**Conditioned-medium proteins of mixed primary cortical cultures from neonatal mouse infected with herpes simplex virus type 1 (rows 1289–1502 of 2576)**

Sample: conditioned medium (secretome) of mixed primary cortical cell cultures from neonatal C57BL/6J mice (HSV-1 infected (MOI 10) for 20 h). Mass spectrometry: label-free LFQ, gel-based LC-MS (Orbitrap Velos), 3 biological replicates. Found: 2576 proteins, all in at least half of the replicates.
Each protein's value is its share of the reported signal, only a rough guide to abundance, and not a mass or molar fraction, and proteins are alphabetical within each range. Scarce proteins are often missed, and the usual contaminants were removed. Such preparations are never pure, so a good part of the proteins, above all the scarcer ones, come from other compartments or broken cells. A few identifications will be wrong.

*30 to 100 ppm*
* Actr1b (Beta-centractin) [known location: cytoplasm and cytoskeleton]
* Adissp (Adipose-secreted signaling protein) [known location: secreted]
* Ampd2 (AMP deaminase 2)
* Arfip1 (Arfaptin-1) [known location: Golgi]
* Arl3 (ADP-ribosylation factor-like protein 3) [known location: Golgi and cytoplasm]
* Armc10 (Armadillo repeat-containing protein 10) [known location: endoplasmic reticulum and mitochondrion]
* Arsb (Arylsulfatase B) [known location: lysosome and cell surface]
* Astn1 (Astrotactin-1) [known location: cell membrane and perikaryon]
* Atp6ap1 (V-type proton ATPase subunit S1) [known location: endoplasmic reticulum and cytoplasmic vesicle]
* Atp6v0c (V-type proton ATPase 16 kDa proteolipid subunit c) [known location: cytoplasmic vesicle and clathrin-coated vesicle membrane]
* Bcan (Brevican core protein) [known location: secreted and extracellular space]
* Bclaf1 (Bcl-2-associated transcription factor 1) [known location: cytoplasm and nucleus]
* C1qb (Complement C1q subcomponent subunit B) [known location: secreted and cell surface]
* Cachd1 (VWFA and cache domain-containing protein 1) [known location: membrane]
* Cad (Multifunctional protein CAD) [known location: cytoplasm and nucleus]
* Ccdc25 (Coiled-coil domain-containing protein 25) [known location: cell membrane and endomembrane system]
* Cdc73 (Parafibromin) [known location: nucleus]
* Cdh4 (Cadherin-4) [known location: cell membrane]
* Celf2 (CUGBP Elav-like family member 2) [known location: nucleus and cytoplasm]
* Cfdp1 (Craniofacial development protein 1) [known location: chromosome and centromere]
* Chd4 (Chromodomain-helicase-DNA-binding protein 4) [known location: nucleus and cytoplasm]
* Chmp1a (Charged multivesicular body protein 1a) [known location: cytoplasm and endosome membrane]
* Chmp4b (Charged multivesicular body protein 4b) [known location: cytoplasm and cytosol]
* Cnot1 (CCR4-NOT transcription complex subunit 1) [known location: cytoplasm and p-body]
* Cnot7 (CCR4-NOT transcription complex subunit 7) [known location: nucleus and cytoplasm]
* Cnp (2',3'-cyclic-nucleotide 3'-phosphodiesterase) [known location: membrane and melanosome]
* Cntn2 (Contactin-2) [known location: cell membrane]
* Coa7 (Cytochrome c oxidase assembly factor 7) [known location: mitochondrion]
* Copg2 (Coatomer subunit gamma-2) [known location: cytoplasm and cytosol]
* Cox4i1 (Cytochrome c oxidase subunit 4 isoform 1, mitochondrial) [known location: mitochondrion]
* Cox5a (Cytochrome c oxidase subunit 5A, mitochondrial) [known location: mitochondrion]
* Cox6c (Cytochrome c oxidase subunit 6C) [known location: mitochondrion]
* Crabp1 (Cellular retinoic acid-binding protein 1) [known location: cytoplasm]
* Cryz (Quinone oxidoreductase) [known location: cytoplasm]
* Ctbp2 (C-terminal-binding protein 2) [known location: nucleus and synapse]
* Ctnna2 (Catenin alpha-2) [known location: cell membrane and cytoplasm]
* Ctss (Cathepsin S) [known location: lysosome and secreted]
* Ddx1 (ATP-dependent RNA helicase DDX1) [known location: nucleus and cytoplasm]
* Dlgap4 (Disks large-associated protein 4) [known location: membrane]
* Dnm1 (Dynamin-1) [known location: cell membrane and membrane]
* Dnmt1 (DNA (cytosine-5)-methyltransferase 1) [known location: nucleus and cytoplasm]
* Dnph1 (5-hydroxymethyl-dUMP N-hydrolase) [known location: cytoplasm and nucleus]
* Efnb2 (Ephrin-B2) [known location: cell membrane and cell junction]
* Efnb3 (Ephrin-B3) [known location: membrane]
* Eif2s2 (Eukaryotic translation initiation factor 2 subunit 2) [known location: cytoplasm and cytosol]
* Eif3j1/Eif3j2 (Eukaryotic translation initiation factor 3 subunit J-A) [known location: cytoplasm]
* Elac2 (Zinc phosphodiesterase ELAC protein 2) [known location: mitochondrion and nucleus]
* Elavl3 (ELAV-like protein 3)
* Eml4 (Echinoderm microtubule-associated protein-like 4) [known location: cytoplasm and cytoskeleton]
* Enah (Protein enabled homolog) [known location: cytoplasm and cytoskeleton]
* Ephx1 (Epoxide hydrolase 1) [known location: microsome membrane and endoplasmic reticulum]
* Epm2aip1 (EPM2A-interacting protein 1) [known location: endoplasmic reticulum]
* Eri3 (ERI1 exoribonuclease 3)
* Fah (Fumarylacetoacetase)
* Fam136a (Protein FAM136A)
* Fam50a (Protein FAM50A) [known location: nucleus]
* Farsa (Phenylalanine--tRNA ligase alpha subunit) [known location: cytoplasm]
* Fis1 (Mitochondrial fission 1 protein) [known location: mitochondrion and peroxisome]
* Gart (Trifunctional purine biosynthetic protein adenosine-3)
* Glyr1 (Cytokine-like nuclear factor N-PAC) [known location: nucleus and chromosome]
* Gmps (GMP synthase [glutamine-hydrolyzing]) [known location: cytoplasm and cytosol]
* Golgb1 (Golgin B1)
* Gss (Glutathione synthetase)
* Hddc2 (5'-deoxynucleotidase HDDC2)
* Hnrnph2 (Heterogeneous nuclear ribonucleoprotein H2) [known location: nucleus and nucleoplasm]
* Hspa1a/Hspa1b (Heat shock 70 kDa protein 1A) [known location: cytoplasm and nucleus]
* Iah1 (Isoamyl acetate-hydrolyzing esterase 1 homolog)
* Idh3a (Isocitrate dehydrogenase [NAD] subunit alpha, mitochondrial) [known location: mitochondrion]
* Ist1 (IST1 homolog) [known location: cytoplasmic vesicle and cytoplasm]
* Klc1 (Kinesin light chain 1) [known location: cell projection and growth cone]
* Lamtor2 (Ragulator complex protein LAMTOR2) [known location: late endosome membrane and lysosome]
* Lsm12 (Protein LSM12) [known location: cytoplasm]
* Lsm6 (U6 snRNA-associated Sm-like protein LSm6) [known location: cytoplasm and nucleus]
* Mcm2 (DNA replication licensing factor MCM2) [known location: nucleus and chromosome]
* Mcm6 (DNA replication licensing factor MCM6) [known location: nucleus and chromosome]
* Mesd (LRP chaperone MESD) [known location: endoplasmic reticulum]
* Mix23 (Protein MIX23)
* Mt3 (Metallothionein-3)
* Mtdh (Protein LYRIC) [known location: endoplasmic reticulum and nucleus]
* Naa15 (N-alpha-acetyltransferase 15, NatA auxiliary subunit) [known location: cytoplasm and nucleus]
* Naa50 (N-alpha-acetyltransferase 50) [known location: cytoplasm and nucleus]
* Nfia (Nuclear factor 1 A-type) [known location: nucleus]
* Nfib (Nuclear factor 1 B-type) [known location: nucleus]
* Nfu1 (NFU1 iron-sulfur cluster scaffold homolog, mitochondrial) [known location: mitochondrion and cytoplasm]
* Nudt16 (U8 snoRNA-decapping enzyme) [known location: nucleus and nucleolus]
* Nudt9 (ADP-ribose pyrophosphatase, mitochondrial) [known location: mitochondrion]
* Osbpl1a (Oxysterol-binding protein-related protein 1) [known location: late endosome]
* Osgep (tRNA N6-adenosine threonylcarbamoyltransferase) [known location: cytoplasm and nucleus]
* Pabpn1 (Polyadenylate-binding protein 2) [known location: cytoplasm and nucleus]
* Pdcd10 (Programmed cell death protein 10) [known location: cytoplasm and Golgi]
* Pde6d (Retinal rod rhodopsin-sensitive cGMP 3',5'-cyclic phosphodiesterase subunit delta) [known location: cytoplasm and cytosol]
* Pepd (Xaa-Pro dipeptidase)
* Pithd1 (PITH domain-containing protein 1) [known location: cytoplasm]
* Polr2e (DNA-directed RNA polymerases I, II, and III subunit RPABC1) [known location: nucleus and nucleolus]
* Ppm1b (Protein phosphatase 1B) [known location: cytoplasm and cytosol]
* Ppp1r10 (Serine/threonine-protein phosphatase 1 regulatory subunit 10) [known location: nucleus and chromosome]
* Ppp4c (Serine/threonine-protein phosphatase 4 catalytic subunit) [known location: cytoplasm and nucleus]
* Ppp5c (Serine/threonine-protein phosphatase 5) [known location: nucleus and cytoplasm]
* Prepl (Prolyl endopeptidase-like) [known location: cytoplasm and cytosol]
* Prkar1a (cAMP-dependent protein kinase type I-alpha regulatory subunit) [known location: cell membrane]
* Prpf40a (Pre-mRNA-processing factor 40 homolog A) [known location: nucleus]
* Pter (N-acetyltaurine hydrolase) [known location: cytoplasm and cytosol]
* Ptk2 (Focal adhesion kinase 1) [known location: cell junction and focal adhesion]
* Pym1 (Partner of Y14 and mago) [known location: cytoplasm and nucleus]
* Rab3a (Ras-related protein Rab-3A) [known location: cytoplasm and cytosol]
* Rap1b (Ras-related protein Rap-1b) [known location: cell membrane and cytoplasm]
* Rlbp1 (Retinaldehyde-binding protein 1) [known location: cytoplasm]
* Rnf114 (E3 ubiquitin-protein ligase RNF114) [known location: cytoplasm and nucleus]
* Rnmt (mRNA cap guanine-N(7) methyltransferase) [known location: nucleus]
* Rpia (Ribose-5-phosphate isomerase)
* Rpl26 (Large ribosomal subunit protein uL24) [known location: cytoplasm]
* Rpl28 (Large ribosomal subunit protein eL28) [known location: cytoplasm]
* Rpl38 (Large ribosomal subunit protein eL38) [known location: cytoplasm]
* Rps15 (Small ribosomal subunit protein uS19) [known location: cytoplasm]
* Rps27 (Small ribosomal subunit protein eS27) [known location: cytoplasm and nucleus]
* Rrm2 (Ribonucleoside-diphosphate reductase subunit M2) [known location: cytoplasm and nucleus]
* Rufy3 (Protein RUFY3) [known location: cytoplasm and endomembrane system]
* Sdf2 (Stromal cell-derived factor 2) [known location: secreted]
* Sdf4 (45 kDa calcium-binding protein) [known location: Golgi]
* Sec13 (Protein SEC13 homolog) [known location: cytoplasmic vesicle and copii-coated vesicle membrane]
* Selenbp1/Selenbp2 (Methanethiol oxidase) [known location: nucleus and cytoplasm]
* Serpini1 (Neuroserpin) [known location: secreted and cytoplasmic vesicle]
* Sh3glb1 (Endophilin-B1) [known location: cytoplasm and Golgi]
* Shroom2 (Protein Shroom2) [known location: apical cell membrane and cell junction]
* Smarcb1 (SWI/SNF-related matrix-associated actin-dependent regulator of chromatin subfamily B member 1) [known location: nucleus]
* Snrnp70 (U1 small nuclear ribonucleoprotein 70 kDa) [known location: nucleus and nucleoplasm]
* Spag9 (C-Jun-amino-terminal kinase-interacting protein 4) [known location: cytoplasm and perinuclear region]
* Spon1 (Spondin-1) [known location: secreted and extracellular space]
* Srsf2 (Serine/arginine-rich splicing factor 2) [known location: nucleus and nucleoplasm]
* Ssrp1 (FACT complex subunit SSRP1) [known location: nucleus and chromosome]
* Stam2 (Signal transducing adapter molecule 2) [known location: cytoplasm and early endosome membrane]
* Sumo1 (Small ubiquitin-related modifier 1) [known location: nucleus and cytoplasm]
* Tango2 (Transport and Golgi organization 2 homolog) [known location: cytoplasm and mitochondrion]
* Thtpa (Thiamine-triphosphatase) [known location: cytoplasm]
* Timm13 (Mitochondrial import inner membrane translocase subunit Tim13) [known location: mitochondrion]
* Tjp1 (Tight junction protein 1) [known location: cell membrane and cell junction]
* U2af1 (Splicing factor U2AF 35 kDa subunit) [known location: nucleus]
* Ube2d2 (Ubiquitin-conjugating enzyme E2 D2)
* Ube2o ((E3-independent) E2 ubiquitin-conjugating enzyme UBE2O) [known location: cytoplasm and nucleus]
* Ube3a (Ubiquitin-protein ligase E3A) [known location: cytoplasm and nucleus]
* Ubfd1 (Ubiquitin domain-containing protein UBFD1)
* Ublcp1 (Ubiquitin-like domain-containing CTD phosphatase 1) [known location: nucleus]
* Upf1 (Regulator of nonsense transcripts 1) [known location: cytoplasm and p-body]
* Vac14 (Protein VAC14 homolog) [known location: endosome membrane and microsome membrane]
* Wdr82 (WD repeat-containing protein 82) [known location: nucleus and chromosome]
* Xpnpep1 (Xaa-Pro aminopeptidase 1) [known location: cytoplasm and cytosol]
* Ythdf3 (YTH domain-containing family protein 3) [known location: cytoplasm and cytosol]

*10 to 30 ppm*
* Acin1 (Apoptotic chromatin condensation inducer in the nucleus) [known location: nucleus and nucleoplasm]
* Actr10 (Actin-related protein 10) [known location: cytoplasm and cytoskeleton]
* Agap3 (Arf-GAP with GTPase, ANK repeat and PH domain-containing protein 3) [known location: cytoplasm]
* Ap3m1 (AP-3 complex subunit mu-1) [known location: Golgi and cytoplasmic vesicle membrane]
* Asns (Asparagine synthetase [glutamine-hydrolyzing])
* Atp2b1 (Plasma membrane calcium-transporting ATPase 1) [known location: cell membrane and basolateral cell membrane]
* Bmp1 (Bone morphogenetic protein 1) [known location: Golgi and secreted]
* Bola1 (BolA-like protein 1) [known location: mitochondrion]
* Cadm2 (Cell adhesion molecule 2) [known location: cell membrane and synapse]
* Ccdc124 (Coiled-coil domain-containing protein 124) [known location: cytoplasm and cytoskeleton]
* Ciapin1 (Anamorsin) [known location: cytoplasm and nucleus]
* Cluh (Clustered mitochondria protein homolog) [known location: cytoplasm and cytoplasmic granule]
* Col11a1 (Collagen alpha-1(XI) chain) [known location: secreted and extracellular space]
* Csde1 (Cold shock domain-containing protein E1) [known location: cytoplasm and stress granule]
* Csf1 (Macrophage colony-stimulating factor 1) [known location: cell membrane and secreted]
* Ctsc (Dipeptidyl peptidase 1) [known location: lysosome]
* Dlg3 (Disks large homolog 3)
* Fuom (Fucose mutarotase)
* Gabarap (Gamma-aminobutyric acid receptor-associated protein) [known location: cytoplasmic vesicle and autophagosome membrane]
* Gas6 (Growth arrest-specific protein 6) [known location: secreted]
* Gatm (Glycine amidinotransferase, mitochondrial) [known location: mitochondrion]
* Golga3 (Golgin subfamily A member 3) [known location: cytoplasm and Golgi]
* Gorasp2 (Golgi reassembly-stacking protein 2) [known location: Golgi and endoplasmic reticulum]
* Gpc4 (Glypican-4) [known location: cell membrane and secreted]
* Hibadh (3-hydroxyisobutyrate dehydrogenase, mitochondrial) [known location: mitochondrion]
* Hmgn5 (High mobility group nucleosome-binding domain-containing protein 5) [known location: nucleus]
* Hnrnpll (Heterogeneous nuclear ribonucleoprotein L-like)
* Ifitm3 (Interferon-induced transmembrane protein 3) [known location: cell membrane and late endosome membrane]
* Ift25 (Intraflagellar transport protein 25 homolog) [known location: cell projection and cilium]
* Igdcc4 (Immunoglobulin superfamily DCC subclass member 4) [known location: cell membrane]
* Lamtor3 (Ragulator complex protein LAMTOR3) [known location: late endosome membrane]
* Lhfpl4 (LHFPL tetraspan subfamily member 4 protein) [known location: cell projection and dendrite]
* Lrp8 (Low-density lipoprotein receptor-related protein 8) [known location: cell membrane and secreted]
* Mapre2 (Microtubule-associated protein RP/EB family member 2) [known location: cytoplasm and cytoskeleton]
* Mdga1 (MAM domain-containing glycosylphosphatidylinositol anchor protein 1) [known location: cell membrane]
* Mybbp1a (Myb-binding protein 1A) [known location: nucleus and nucleolus]
* Nars1 (Asparagine--tRNA ligase, cytoplasmic) [known location: cytoplasm]
* Nudt16l1 (Tudor-interacting repair regulator protein) [known location: nucleus]
* Pak1 (Serine/threonine-protein kinase PAK 1) [known location: cytoplasm and cell junction]
* Palm (Paralemmin-1) [known location: cell membrane and cell projection]
* Pls1 (Plastin-1) [known location: cytoplasm and cell projection]
* Ppp1r9b (Neurabin-2) [known location: cytoplasm and cytoskeleton]
* Ppp3r1 (Calcineurin subunit B type 1) [known location: cytoplasm and cytosol]
* Pros1 (Vitamin K-dependent protein S) [known location: secreted]
* Psmg1 (Proteasome assembly chaperone 1) [known location: cytoplasm and endoplasmic reticulum]
* Ptpn11 (Tyrosine-protein phosphatase non-receptor type 11) [known location: cytoplasm]
* Rab10 (Ras-related protein Rab-10) [known location: cytoplasmic vesicle membrane and Golgi]
* Rabep1 (Rab GTPase-binding effector protein 1) [known location: cytoplasm and early endosome]
* Rae1 (mRNA export factor) [known location: cytoplasm and nucleus]
* Rmdn1 (Regulator of microtubule dynamics protein 1) [known location: cytoplasm and cytoskeleton]
* Rpl31 (Large ribosomal subunit protein eL31) [known location: cytoplasm]
* Rpl34 (Large ribosomal subunit protein eL34) [known location: cytoplasm and cytosol]
* Satb2 (DNA-binding protein SATB2) [known location: nucleus]
* Slc25a4 (ADP/ATP translocase 1) [known location: mitochondrion and membrane]
* Smarce1 (SWI/SNF-related matrix-associated actin-dependent regulator of chromatin subfamily E member 1) [known location: nucleus]
* Strn4 (Striatin-4) [known location: cytoplasm and membrane]
* Syn1 (Synapsin-1) [known location: synapse and Golgi]
* Tcn2 (Transcobalamin-2) [known location: secreted]
* Tmem106b (Transmembrane protein 106B) [known location: late endosome membrane and lysosome]
* Uba5 (Ubiquitin-like modifier-activating enzyme 5) [known location: cytoplasm and nucleus]
* Ubap2l (Ubiquitin-associated protein 2-like) [known location: nucleus and chromosome]
* Ube2h (Ubiquitin-conjugating enzyme E2 H)
* Vapb (Vesicle-associated membrane protein-associated protein B) [known location: endoplasmic reticulum]
* Wdr77 (Methylosome protein WDR77) [known location: nucleus and cytoplasm]
* Xpo7 (Exportin-7) [known location: cytoplasm and nucleus]
* Zbtb8os (Protein archease)
* Zpr1 (Zinc finger protein ZPR1) [known location: nucleus and cytoplasm]